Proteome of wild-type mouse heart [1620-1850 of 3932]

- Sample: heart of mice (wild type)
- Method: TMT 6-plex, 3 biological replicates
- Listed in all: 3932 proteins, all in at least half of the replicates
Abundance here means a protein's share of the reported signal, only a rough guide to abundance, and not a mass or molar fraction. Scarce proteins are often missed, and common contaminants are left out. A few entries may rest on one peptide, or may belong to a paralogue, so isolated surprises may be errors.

Tnfaip8 [D3Z312]: 88 ppm; Naa15 [G3X8Y3]: 88 ppm; Hspb2 [Q99PR8]: 88 ppm; H3-5 [P02301]: 87 ppm; Ddx39b [Q9Z1N5]: 87 ppm; Tpd52l2 [A2AUD5]: 87 ppm; Adprhl1 [A0A0N4SVK8]: 87 ppm; Mrpl58 [Q8R035]: 87 ppm; Rab5b [P61021]: 87 ppm; Rbm20 [Q3UQS8]: 87 ppm; Dhdh [Q9DBB8]: 87 ppm; Tubb5 [P99024]: 87 ppm; Romo1 [P60603]: 86 ppm; Ace [P09470]: 86 ppm; Acy1 [A0A0R4J050]: 86 ppm; Itga6 [Q61739]: 86 ppm; Gnb2 [E9QKR0]: 86 ppm; Strn3 [Q9ERG2]: 86 ppm; Btf3l4 [Q9CQH7]: 86 ppm; Uqcc2 [Q9CQY6]: 86 ppm; Fetub [Q9QXC1]: 86 ppm; Galm [Q8K157]: 86 ppm; Mrpl21 [Q9D1N9]: 85 ppm; Rab5c [Q8C266]: 85 ppm; Tomm5 [B1AXP6]: 85 ppm; Gatb [Q99JT1]: 85 ppm; Map3k20 [Q9ESL4]: 85 ppm.
C9 [A0A0R4J032]: 85 ppm; Luc7l2 [Q7TNC4]: 85 ppm; Rab2a [P53994]: 85 ppm; Mrpl19 [Q9D338]: 85 ppm; Gm20441 [G3UYJ7]: 85 ppm; Hnrnpul2 [Q00PI9]: 85 ppm; Nln [Q91YP2]: 85 ppm; Snrpd2 [P62317]: 84 ppm; Glul [P15105]: 84 ppm; Urod [P70697]: 84 ppm; Wdr37 [Q8CBE3]: 84 ppm; Serping1 [P97290]: 84 ppm; Akt1 [P31750]: 83 ppm; Csnk1a1 [E9PWB2]: 83 ppm; Rps29 [P62274]: 83 ppm; mt-Nd2 [P03893]: 83 ppm; Arl6ip5 [Q8R5J9]: 83 ppm; Cox7b [P56393]: 83 ppm; Gss [P51855]: 83 ppm; Khdrbs1 [Q60749]: 82 ppm; H2-D1 [P01899]: 82 ppm; Edf1 [Q9JMG1]: 82 ppm; Lifr [P42703]: 82 ppm; Fbl [P35550]: 82 ppm; Rhot2 [Q8JZN7]: 82 ppm; Ddah2 [Q99LD8]: 82 ppm; Eno2 [P17183]: 82 ppm.
Mt1 [P02802]: 81 ppm; Pf4 [Q9Z126]: 81 ppm; Nt5dc3 [Q3UHB1]: 81 ppm; Sub1 [P11031]: 81 ppm; Atp2b1 [G5E829]: 81 ppm; Ap1g1 [Q8CBB7]: 81 ppm; Tfg [Q9Z1A1]: 81 ppm; Ndufaf5 [A2APY7]: 81 ppm; Rab35 [Q6PHN9]: 81 ppm; Itga1 [Q3V3R4]: 81 ppm; Galk1 [Q9R0N0]: 81 ppm; Eif1 [P48024]: 81 ppm; Ssb [P32067]: 81 ppm; Mrpl4 [Q9DCU6]: 80 ppm; Nenf [Q9CQ45]: 80 ppm; Rps6ka3 [P18654]: 80 ppm; Abhd16a [Q9Z1Q2]: 80 ppm; Nudt13 [Q8JZU0]: 80 ppm; Eif5b [Q05D44]: 80 ppm; Tomm20 [Q9DCC8]: 80 ppm; Camk1 [Q91YS8]: 80 ppm; Gm27029 [A2A4P4]: 80 ppm; Eps15l1 [Q60902]: 79 ppm; Ighg2b [A0A0A6YVP0]: 79 ppm; Ensa [P60840]: 79 ppm; Pdxk [Q8K183]: 79 ppm; Psmb6 [Q60692]: 79 ppm.
Gbp2 [Q9Z0E6]: 79 ppm; Uchl5 [Q9WUP7]: 79 ppm; H1-1 [P43275]: 79 ppm; Cbr3 [Q8K354]: 79 ppm; Cfi [Q61129]: 79 ppm; Lrp1 [A0A0R4J0I9]: 79 ppm; Stub1 [Q9WUD1]: 79 ppm; Hint3 [Q9CPS6]: 79 ppm; Mtx1 [F7C846]: 78 ppm; Emc3 [Q99KI3]: 78 ppm; Sun2 [Q8BJS4]: 78 ppm; Sumo2 [P61957]: 78 ppm; Pycr3 [Q9DCC4]: 78 ppm; Myh13 [B1AR69]: 78 ppm; Lhfpl4 [A0A0N4SV06]: 78 ppm; Pspc1 [Q8R326]: 78 ppm; Smim20 [D3Z7Q2]: 78 ppm; Cd93 [O89103]: 78 ppm; Dnajc8 [Q6NZB0]: 78 ppm; Gm20431 [E9PY39]: 78 ppm; Lcmt1 [A0A0U1RNF2]: 78 ppm; Ilf3 [Q9Z1X4]: 78 ppm; Mtln [Q8BT35]: 78 ppm; Birc6 [O88738]: 78 ppm; Cst3 [P21460]: 78 ppm; Ap3m1 [Q9JKC8]: 78 ppm; Vwa1 [Q8R2Z5]: 77 ppm.
Preb [Q9WUQ2]: 77 ppm; Rab12 [A2CG35]: 77 ppm; Mgst1 [E9QJW0]: 77 ppm; Srp72 [F8VQC1]: 77 ppm; Ndrg2 [Q9QYG0]: 77 ppm; Mfge8 [P21956]: 77 ppm; Ivns1abp [Q920Q8]: 77 ppm; Lyrm9 [E9PX24]: 77 ppm; Snca [O55042]: 77 ppm; Pecam1 [B1ARB3]: 76 ppm; Stx12 [Q9ER00]: 76 ppm; Ssr1 [Q9CY50]: 76 ppm; Nudt21 [Q9CQF3]: 76 ppm; Psmd9 [Q9CR00]: 76 ppm; Postn [Q62009]: 76 ppm; Hmgn1 [P18608]: 76 ppm; Tmed4 [Q8R1V4]: 76 ppm; Drg2 [Q9QXB9]: 75 ppm; Igbp1 [Q61249]: 75 ppm; Timm8b [P62077]: 75 ppm; Snx3 [O70492]: 75 ppm; Celf1 [P28659]: 75 ppm; Tma7 [Q8K003]: 75 ppm; Tmem223 [Q9CQE2]: 75 ppm; Sh3kbp1 [Q8R550]: 75 ppm; Mapk1 [P63085]: 75 ppm; Srp68 [Q8BMA6]: 75 ppm.
Mia3 [Q8BI84]: 75 ppm; Rras2 [P62071]: 75 ppm; Timmdc1 [Q8BUY5]: 75 ppm; Ahnak2 [F7DBB3]: 75 ppm; Vps36 [Q91XD6]: 74 ppm; Fastkd2 [Q922E6]: 74 ppm; Iah1 [Q9DB29]: 74 ppm; Agps [A2AL50]: 74 ppm; Arl3 [Q9WUL7]: 74 ppm; Obsl1 [D3YYU8]: 74 ppm; Adprh [P54923]: 74 ppm; Plcd1 [G5DDB7]: 74 ppm; Mrpl51 [Q9CPY1]: 74 ppm; Sf3b2 [Q3UJB0]: 73 ppm; Aldob [Q91Y97]: 73 ppm; Itgb1 [P09055]: 73 ppm; Myl1 [P05977]: 73 ppm; Rbpms [Q9WVB0]: 73 ppm; Ctsa [G3X8T3]: 73 ppm; Raly [Q64012]: 73 ppm; Foxred1 [Q3TQB2]: 72 ppm; P06330 (Ig heavy chain V region AC38 205.12): 72 ppm; Myo1b [Q7TQD7]: 72 ppm; C8g [Q8VCG4]: 72 ppm; 4930433I11Rik [A0A0U1RPT6]: 72 ppm; Tmod4 [Q9JLH8]: 72 ppm; Dpy30 [Q99LT0]: 72 ppm.
Rab11fip5 [A0A0N4SW73]: 72 ppm; Ube2d3 [A0A0G2JGL0]: 72 ppm; Chchd10 [Q7TNL9]: 72 ppm; Alyref [O08583]: 71 ppm; Nae1 [Q8VBW6]: 71 ppm; Acot1 [O55137]: 71 ppm; Tpp1 [O89023]: 71 ppm; Sdcbp [O08992]: 71 ppm; Phyhd1 [A0A0R4J137]: 71 ppm; Lasp1 [Q61792]: 71 ppm; Cgn [E9QMC1]: 71 ppm; Zc3h15 [Q3TIV5]: 71 ppm; Fadd [Q61160]: 71 ppm; Ndufb2 [Q9CPU2]: 71 ppm; Tmem11 [Q8BK08]: 71 ppm; RtcA [Q9D7H3]: 71 ppm; Osbpl1a [Q91XL9]: 71 ppm; Papln [B7ZN28]: 71 ppm; Pelo [Q80X73]: 71 ppm; Dnaja1 [P63037]: 71 ppm; Ldhd [Q7TNG8]: 70 ppm; Pfdn6 [Q03958]: 70 ppm; Clptm1 [Q8VBZ3]: 70 ppm; Elob [P62869]: 70 ppm; Fubp1 [Q3UUU2]: 70 ppm; Dpt [Q9QZZ6]: 70 ppm; Memo1 [Q91VH6]: 70 ppm.
Tmem126a [Q9D8Y1]: 70 ppm; Mrpl18 [Q9CQL5]: 70 ppm; Gadd45gip1 [Q9CR59]: 70 ppm; Ppp2r5e [Q61151]: 70 ppm; Mrps25 [Q9D125]: 70 ppm; Cdc42 [P60766]: 70 ppm; Smarcc2 [Q6PDG5]: 70 ppm; Nek9 [Q8K1R7]: 70 ppm; Snu13 [Q9D0T1]: 69 ppm; Prob1 [A0A087WR45]: 69 ppm; Ptms [Q9D0J8]: 69 ppm; Lsm6 [P62313]: 69 ppm; Sncg [Q9Z0F7]: 69 ppm; Immt [E9Q800]: 69 ppm; Rras [P10833]: 69 ppm; Dguok [Q9QX60]: 69 ppm; Arfgap2 [Q99K28]: 69 ppm; Ppp2ca [P63330]: 69 ppm; Dut [Q9CQ43]: 69 ppm; Srsf7 [Q8BL97]: 69 ppm; Sec13 [Q9D1M0]: 69 ppm; Sec23ip [G3X928]: 69 ppm; Gtf2i [Q9ESZ8]: 69 ppm; Smc3 [Q9CW03]: 68 ppm; Lamtor3 [O88653]: 68 ppm; Gstm5 [P48774]: 68 ppm; Gaa [P70699]: 68 ppm.
Rnaset2b [C0HKG6]: 68 ppm; Zyx [Q62523]: 68 ppm; Timm23 [Q9CXU4]: 68 ppm; Rhot1 [Q8BG51]: 68 ppm; Kpna1 [Q60960]: 68 ppm; Mrpl33 [Q9CQP0]: 68 ppm; Nufip2 [Q5F2E7]: 67 ppm; Fn3k [Q9ER35]: 67 ppm; FAM120A [Q6A0A9]: 67 ppm; Gda [Q9R111]: 67 ppm; Gpcpd1 [Q8C0L9]: 67 ppm; Psmb1 [O09061]: 67 ppm; Kif3c [O35066]: 67 ppm; Col4a1 [P02463]: 67 ppm; Tppp [Q7TQD2]: 67 ppm.